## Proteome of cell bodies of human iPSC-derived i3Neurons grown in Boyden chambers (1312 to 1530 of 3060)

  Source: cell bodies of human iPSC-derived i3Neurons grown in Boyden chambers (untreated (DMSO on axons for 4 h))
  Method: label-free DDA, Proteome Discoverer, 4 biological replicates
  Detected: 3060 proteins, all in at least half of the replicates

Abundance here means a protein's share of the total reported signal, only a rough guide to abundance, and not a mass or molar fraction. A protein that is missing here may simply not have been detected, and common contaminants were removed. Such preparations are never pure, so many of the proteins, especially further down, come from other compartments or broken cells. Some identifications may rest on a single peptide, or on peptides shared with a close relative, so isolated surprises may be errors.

gene,protein,amount (ppm),seen in,usual location
EEA1,Early endosome antigen 1,60,4/4,cytoplasm and early endosome membrane
ABCB7,"Iron-sulfur clusters transporter ABCB7, mitochondrial",60,4/4,mitochondrion
SMS,Spermine synthase,60,4/4,
FAM98B,Protein FAM98B,60,4/4,nucleus and cytoplasm
NDUFA5,NADH dehydrogenase [ubiquinone] 1 alpha subcomplex subunit 5,60,4/4,mitochondrion
ATAD1,Outer mitochondrial transmembrane helix translocase,60,4/4,mitochondrion and peroxisome
DYNLRB1,Dynein light chain roadblock-type 1,60,4/4,cytoplasm and cytoskeleton
NCALD,Neurocalcin-delta,60,4/4,
SYNGR3,Synaptogyrin-3,59,4/4,cytoplasmic vesicle and secretory vesicle
ELAVL4,ELAV-like protein 4,59,4/4,cytoplasm and perikaryon
AGPS,"Alkyldihydroxyacetonephosphate synthase, peroxisomal",59,4/4,peroxisome
AGAP3,"Arf-GAP with GTPase, ANK repeat and PH domain-containing protein 3",59,4/4,cytoplasm
SEC11A,Signal peptidase complex catalytic subunit SEC11A,59,4/4,endoplasmic reticulum
CLPTM1,Putative lipid scramblase CLPTM1,59,4/4,membrane
ASNS,Asparagine synthetase [glutamine-hydrolyzing],59,4/4,
DAAM1,Disheveled-associated activator of morphogenesis 1,59,4/4,cytoplasm and cytoskeleton
ERGIC1,Endoplasmic reticulum-Golgi intermediate compartment protein 1,58,4/4,endoplasmic reticulum and Golgi
DNAJA1,DnaJ homolog subfamily A member 1,58,4/4,membrane and cytoplasm
MMS19,MMS19 nucleotide excision repair protein homolog,58,4/4,nucleus and cytoplasm
NAXE,NAD(P)H-hydrate epimerase,58,4/4,mitochondrion and secreted
XPOT,Exportin-T,58,4/4,nucleus and cytoplasm
PGRMC2,Membrane-associated progesterone receptor component 2,58,4/4,membrane and nucleus
MMUT,"Methylmalonyl-CoA mutase, mitochondrial",58,4/4,mitochondrion and cytoplasm
RHOT1,Mitochondrial Rho GTPase 1,57,4/4,mitochondrion
G3BP1,Ras GTPase-activating protein-binding protein 1,57,4/4,cytoplasm and cytosol
EIF4E,Eukaryotic translation initiation factor 4E,57,4/4,cytoplasm and p-body
HPRT1,Hypoxanthine-guanine phosphoribosyltransferase,57,4/4,cytoplasm
PDHX,"Pyruvate dehydrogenase protein X component, mitochondrial",57,4/4,mitochondrion
IDI1,Isopentenyl-diphosphate Delta-isomerase 1,57,4/4,peroxisome
NDUFB9,NADH dehydrogenase [ubiquinone] 1 beta subcomplex subunit 9,57,4/4,mitochondrion
NPTN,Neuroplastin,57,4/4,cell membrane and postsynaptic density
DLGAP4,Disks large-associated protein 4,57,4/4,membrane
NDUFA12,NADH dehydrogenase [ubiquinone] 1 alpha subcomplex subunit 12,57,4/4,mitochondrion
PRAF2,PRA1 family protein 2,56,4/4,endosome membrane
CSNK2A2,Casein kinase II subunit alpha',56,4/4,nucleus and cytoplasm
PGK2,Phosphoglycerate kinase 2,56,4/4,cytoplasm
CISD1,CDGSH iron-sulfur domain-containing protein 1,56,4/4,mitochondrion
VAC14,Protein VAC14 homolog,56,4/4,endosome membrane and microsome membrane
CHTOP,Chromatin target of PRMT1 protein,56,4/4,nucleus and nucleolus
CSK,Tyrosine-protein kinase CSK,55,4/4,cytoplasm and cell membrane
DBT,"Lipoamide acyltransferase component of branched-chain alpha-keto acid dehydrogenase complex, mitochondrial",55,4/4,mitochondrion
HMGA2,High mobility group protein HMGI-C,55,4/4,nucleus
MAGOHB,Protein mago nashi homolog 2,55,4/4,nucleus
PPME1,Protein phosphatase methylesterase 1,55,4/4,
PIP4P2,"Type 2 phosphatidylinositol 4,5-bisphosphate 4-phosphatase",55,4/4,late endosome membrane and lysosome
SMAP1,Stromal membrane-associated protein 1,55,4/4,cell membrane
SNX4,Sorting nexin-4,55,4/4,early endosome membrane
GSK3A,Glycogen synthase kinase-3 alpha,55,4/4,
TPPP,Tubulin polymerization-promoting protein,55,4/4,Golgi and cytoplasm
SRP72,Signal recognition particle subunit SRP72,55,4/4,cytoplasm and endoplasmic reticulum
CDC5L,Cell division cycle 5-like protein,55,4/4,nucleus and cytoplasm
ARL3,ADP-ribosylation factor-like protein 3,54,4/4,Golgi and cytoplasm
RAB2B,Ras-related protein Rab-2B,54,4/4,cell membrane and endoplasmic reticulum
TKFC,Triokinase/FMN cyclase,54,4/4,
CBR1,Carbonyl reductase [NADPH] 1,54,4/4,cytoplasm
ACSL3,Fatty acid CoA ligase Acsl3,54,4/4,mitochondrion and peroxisome
FAM169A,Soluble lamin-associated protein of 75 kDa,54,4/4,nucleus
SRM,Spermidine synthase,54,4/4,
LCMT1,Leucine carboxyl methyltransferase 1,53,4/4,
ACTR10,Actin-related protein 10,53,4/4,cytoplasm and cytoskeleton
PIP4K2B,Phosphatidylinositol 5-phosphate 4-kinase type-2 beta,53,4/4,endoplasmic reticulum and cell membrane
GNA13,Guanine nucleotide-binding protein subunit alpha-13,53,4/4,cell membrane and melanosome
DNAJC8,DnaJ homolog subfamily C member 8,53,4/4,nucleus
HDHD2,Haloacid dehalogenase-like hydrolase domain-containing protein 2,53,4/4,
PSME3,Proteasome activator complex subunit 3,53,4/4,nucleus and cytoplasm
SLC2A3,"Solute carrier family 2, facilitated glucose transporter member 3",53,4/4,cell membrane and perikaryon
HSPA13,Heat shock 70 kDa protein 13,53,4/4,microsome and endoplasmic reticulum
DKC1,H/ACA ribonucleoprotein complex subunit DKC1,53,4/4,nucleus and nucleolus
SUN2,SUN domain-containing protein 2,53,4/4,nucleus and endosome membrane
PTGES3,Prostaglandin E synthase 3,52,4/4,cytoplasm
HM13,Signal peptide peptidase,52,4/4,endoplasmic reticulum and membrane
EEF1E1,Eukaryotic translation elongation factor 1 epsilon-1,52,4/4,cytoplasm and cytosol
GNA11,Guanine nucleotide-binding protein subunit alpha-11,52,4/4,cell membrane and cytoplasm
PSME2,Proteasome activator complex subunit 2,52,4/4,
CDC42BPB,Serine/threonine-protein kinase MRCK beta,52,4/4,cytoplasm and cell membrane
RPS21,Small ribosomal subunit protein eS21,52,4/4,cytoplasm and cytosol
EIF4G1,Eukaryotic translation initiation factor 4 gamma 1,52,4/4,cytoplasm and nucleus
DCXR,L-xylulose reductase,52,4/4,membrane
PRR36,Proline-rich protein 36,52,4/4,
HID1,Protein HID1,52,4/4,cytoplasm and Golgi
BANF1,Barrier-to-autointegration factor,52,4/4,nucleus and chromosome
SH3GLB2,Endophilin-B2,52,4/4,cytoplasm
ACTL6A,Actin-like protein 6A,51,4/4,nucleus
XKR7,XK-related protein 7,51,4/4,cell membrane
AAK1,AP2-associated protein kinase 1,51,4/4,cell membrane and membrane
PANK4,4'-phosphopantetheine phosphatase,51,4/4,cytoplasm
UBE2L3,Ubiquitin-conjugating enzyme E2 L3,51,4/4,nucleus and cytoplasm
MCTS1,Malignant T-cell-amplified sequence 1,51,4/4,cytoplasm
TBCA,Tubulin-specific chaperone A,51,4/4,cytoplasm and cytoskeleton
DTD1,D-aminoacyl-tRNA deacylase 1,51,4/4,nucleus and cytoplasm
TIPRL,TIP41-like protein,51,4/4,cytoplasm
NDUFS7,"NADH dehydrogenase [ubiquinone] iron-sulfur protein 7, mitochondrial",51,4/4,mitochondrion
TWF2,Twinfilin-2,51,4/4,cytoplasm and cytoskeleton
ALDH18A1,Delta-1-pyrroline-5-carboxylate synthase,51,4/4,mitochondrion
HDLBP,Vigilin,51,4/4,cytoplasm and nucleus
ABCE1,ATP-binding cassette sub-family E member 1,51,4/4,cytoplasm and mitochondrion
MVD,Diphosphomevalonate decarboxylase,50,4/4,cytoplasm
ARL8A,ADP-ribosylation factor-like protein 8A,50,4/4,late endosome membrane and lysosome
VANGL2,Vang-like protein 2,50,4/4,cell membrane
NUDT3,Diphosphoinositol polyphosphate phosphohydrolase 1,50,4/4,cytoplasm and nucleus
FAF1,FAS-associated factor 1,50,4/4,nucleus
PDXP,Chronophin,50,4/4,cytoplasm and cytosol
NES,Nestin,50,4/4,
PPIP5K2,Inositol hexakisphosphate and diphosphoinositol-pentakisphosphate kinase 2,50,4/4,cytoplasm and cytosol
CD200,OX-2 membrane glycoprotein,50,4/4,cell membrane
PPA2,"Inorganic pyrophosphatase 2, mitochondrial",50,4/4,mitochondrion
TPM1,Tropomyosin alpha-1 chain,50,4/4,cytoplasm and cytoskeleton
ACTN1,Alpha-actinin-1,50,4/4,cytoplasm and cytoskeleton
FKBP8,Peptidyl-prolyl cis-trans isomerase FKBP8,50,4/4,mitochondrion
SF3A2,Splicing factor 3A subunit 2,50,4/4,nucleus
MAPRE3,Microtubule-associated protein RP/EB family member 3,50,4/4,cytoplasm and cytoskeleton
MT-ND1,NADH-ubiquinone oxidoreductase chain 1,50,4/4,mitochondrion
TTYH3,Protein tweety homolog 3,49,4/4,cell membrane
RSL1D1,Ribosomal L1 domain-containing protein 1,49,4/4,nucleus and nucleolus
PSME1,Proteasome activator complex subunit 1,49,4/4,
MTPN,Myotrophin,49,4/4,cytoplasm and nucleus
GGCT,Gamma-glutamylcyclotransferase,49,4/4,
TMED7,Transmembrane emp24 domain-containing protein 7,49,4/4,endoplasmic reticulum and Golgi
LYPLA1,Acyl-protein thioesterase 1,49,4/4,cytoplasm and cell membrane
NCS1,Neuronal calcium sensor 1,49,4/4,Golgi and postsynaptic density
PLXNA3,Plexin-A3,49,4/4,cell membrane
PDCD6,Programmed cell death protein 6,49,4/4,endoplasmic reticulum and cytoplasmic vesicle
SNX30,Sorting nexin-30,49,4/4,early endosome membrane
NDUFB3,NADH dehydrogenase [ubiquinone] 1 beta subcomplex subunit 3,49,4/4,mitochondrion
PABPC4,Polyadenylate-binding protein 4,48,4/4,cytoplasm
MAP4K4,Mitogen-activated protein kinase kinase kinase kinase 4,48,4/4,cytoplasm
UBQLN2,Ubiquilin-2,48,4/4,cytoplasm and nucleus
TRIM46,Tripartite motif-containing protein 46,48,4/4,cell projection and axon
PPP1R21,Protein phosphatase 1 regulatory subunit 21,48,4/4,early endosome
MROH1,Maestro heat-like repeat-containing protein family member 1,48,4/4,lysosome
CLDN6,Claudin-6,48,4/4,cell junction and tight junction
DNAJC11,DnaJ homolog subfamily C member 11,48,4/4,mitochondrion
CIAPIN1,Anamorsin,48,4/4,cytoplasm and nucleus
RIC8A,Chaperone Ric-8A,48,4/4,cytoplasm and cell cortex
TFAM,"Transcription factor A, mitochondrial",48,4/4,mitochondrion
CNP,"2',3'-cyclic-nucleotide 3'-phosphodiesterase",47,4/4,membrane and melanosome
TRA2A,Transformer-2 protein homolog alpha,47,4/4,nucleus
WDR7,WD repeat-containing protein 7,47,4/4,
HGS,Hepatocyte growth factor-regulated tyrosine kinase substrate,47,4/4,cytoplasm and early endosome membrane
PABPN1,Polyadenylate-binding protein 2,47,4/4,nucleus and cytoplasm
CD59,CD59 glycoprotein,47,3/4,cell membrane and secreted
TMEM205,Transmembrane protein 205,47,4/4,membrane
KIF5A,Kinesin heavy chain isoform 5A,47,4/4,cytoplasm and perinuclear region
UCHL5,Ubiquitin carboxyl-terminal hydrolase isozyme L5,47,4/4,cytoplasm and nucleus
RHOB,Rho-related GTP-binding protein RhoB,47,4/4,late endosome membrane and cell membrane
BAZ1B,Tyrosine-protein kinase BAZ1B,47,4/4,nucleus
GGT7,Glutathione hydrolase 7,46,4/4,membrane
CENPV,Centromere protein V,46,4/4,chromosome and centromere
JPT1,Jupiter microtubule associated homolog 1,46,4/4,nucleus and cytoplasm
FMNL3,Formin-like protein 3,46,4/4,cytoplasm and cell membrane
ANP32E,Acidic leucine-rich nuclear phosphoprotein 32 family member E,46,4/4,cytoplasm and nucleus
EIF4B,Eukaryotic translation initiation factor 4B,46,4/4,
HMOX2,Heme oxygenase 2,46,4/4,microsome membrane and endoplasmic reticulum
ILVBL,2-hydroxyacyl-CoA lyase 2,46,4/4,endoplasmic reticulum
TXNDC5,Thioredoxin domain-containing protein 5,46,4/4,endoplasmic reticulum
MSH2,DNA mismatch repair protein Msh2,46,4/4,nucleus and chromosome
PHYHIPL,Phytanoyl-CoA hydroxylase-interacting protein-like,46,4/4,
NAPG,Gamma-soluble NSF attachment protein,45,4/4,membrane and Golgi
GRIP1,Glutamate receptor-interacting protein 1,45,4/4,cytoplasmic vesicle and perikaryon
DDX39A,ATP-dependent RNA helicase DDX39A,45,4/4,nucleus and cytoplasm
PMPCB,Mitochondrial-processing peptidase subunit beta,45,4/4,mitochondrion
DIP2C,Disco-interacting protein 2 homolog C,45,4/4,
CHMP4B,Charged multivesicular body protein 4b,45,4/4,cytoplasm and cytosol
SHOC2,Leucine-rich repeat protein SHOC-2,45,4/4,cytoplasm and nucleus
TMEM14C,Transmembrane protein 14C,45,4/4,mitochondrion
KLC2,Kinesin light chain 2,45,4/4,cytoplasm and cytoskeleton
ATP1B3,Sodium/potassium-transporting ATPase subunit beta-3,45,4/4,apical cell membrane and basolateral cell membrane
TUBB6,Tubulin beta-6 chain,45,4/4,cytoplasm and cytoskeleton
CAPNS1,Calpain small subunit 1,45,4/4,cytoplasm and cell membrane
RPS28,Small ribosomal subunit protein eS28,45,4/4,cytoplasm and cytosol
HIBCH,"3-hydroxyisobutyryl-CoA hydrolase, mitochondrial",45,4/4,mitochondrion
SNU13,NHP2-like protein 1,45,4/4,nucleus and nucleolus
PTPN11,Tyrosine-protein phosphatase non-receptor type 11,45,4/4,cytoplasm and nucleus
PCDH1,Protocadherin-1,45,4/4,cell junction and cell membrane
RANBP2,E3 SUMO-protein ligase RanBP2,45,4/4,nucleus and nuclear pore complex
PPP5C,Serine/threonine-protein phosphatase 5,45,4/4,nucleus and cytoplasm
ARFGEF1,Brefeldin A-inhibited guanine nucleotide-exchange protein 1,45,4/4,cytoplasm and perinuclear region
CORO2A,Coronin-2A,44,4/4,
MSI2,RNA-binding protein Musashi homolog 2,44,4/4,cytoplasm
PPP1CC,Serine/threonine-protein phosphatase PP1-gamma catalytic subunit,44,4/4,cytoplasm and nucleus
PNN,Pinin,44,4/4,nucleus and cell junction
EIF6,Eukaryotic translation initiation factor 6,44,4/4,cytoplasm and nucleus
TMCO1,Calcium load-activated calcium channel,44,4/4,endoplasmic reticulum and Golgi
RPA1,Replication protein A 70 kDa DNA-binding subunit,44,4/4,nucleus and pml body
SEC11C,Signal peptidase complex catalytic subunit SEC11C,43,4/4,endoplasmic reticulum
CADM4,Cell adhesion molecule 4,43,4/4,membrane
ARHGAP1,Rho GTPase-activating protein 1,43,4/4,cytoplasm
MAP7D1,MAP7 domain-containing protein 1,43,4/4,cytoplasm and cytoskeleton
UBA3,NEDD8-activating enzyme E1 catalytic subunit,43,4/4,
DECR1,"2,4-dienoyl-CoA reductase [(3E)-enoyl-CoA-producing], mitochondrial",43,4/4,mitochondrion
CACNB3,Voltage-dependent L-type calcium channel subunit beta-3,43,4/4,cytoplasm
ABHD16A,Phosphatidylserine lipase ABHD16A,43,4/4,membrane
WDR82,WD repeat-containing protein 82,43,4/4,nucleus and chromosome
RBM25,RNA-binding protein 25,43,4/4,nucleus and cytoplasm
MEAK7,MTOR-associated protein MEAK7,43,4/4,membrane and cytoplasm
POLR2B,DNA-directed RNA polymerase II subunit RPB2,43,4/4,nucleus
SPCS1,Signal peptidase complex subunit 1,42,4/4,endoplasmic reticulum
VPS18,Vacuolar protein sorting-associated protein 18 homolog,42,4/4,late endosome membrane and lysosome
WDR18,WD repeat-containing protein 18,42,4/4,nucleus and nucleolus
ADGRG1,Adhesion G-protein coupled receptor G1,42,4/4,cell membrane and secreted
RAB8B,Ras-related protein Rab-8B,42,4/4,cell membrane and cytoplasmic vesicle
SAFB,Scaffold attachment factor B1,42,4/4,nucleus
FXYD6,FXYD domain-containing ion transport regulator 6,42,4/4,cell membrane
REEP5,Receptor expression-enhancing protein 5,42,4/4,endoplasmic reticulum and sarcoplasmic reticulum membrane
SLC7A5,Large neutral amino acids transporter small subunit 1,42,4/4,apical cell membrane and cell membrane
PPT1,Palmitoyl-protein thioesterase 1,42,4/4,lysosome and secreted
HDAC6,Protein deacetylase HDAC6,42,4/4,cytoplasm and cytoskeleton
GSTM3,Glutathione S-transferase Mu 3,42,4/4,cytoplasm
SMC3,Structural maintenance of chromosomes protein 3,42,4/4,nucleus and chromosome
WBP2,WW domain-binding protein 2,41,4/4,cytoplasm and nucleus
ATP5ME,"ATP synthase F(0) complex subunit e, mitochondrial",41,4/4,mitochondrion
SEC24A,Protein transport protein Sec24A,41,4/4,cytoplasmic vesicle and copii-coated vesicle membrane
RANBP6,Ran-binding protein 6,41,4/4,cytoplasm and nucleus
RALB,Ras-related protein Ral-B,41,4/4,cell membrane and midbody
TMX1,Thioredoxin-related transmembrane protein 1,41,4/4,endoplasmic reticulum and mitochondrion
SCAMP1,Secretory carrier-associated membrane protein 1,41,4/4,Golgi and recycling endosome membrane
CSNK1E,Casein kinase I isoform epsilon,41,4/4,cytoplasm and nucleus
PCDH9,Protocadherin-9,41,4/4,cell membrane
LANCL2,LanC-like protein 2,41,4/4,nucleus and cytoplasm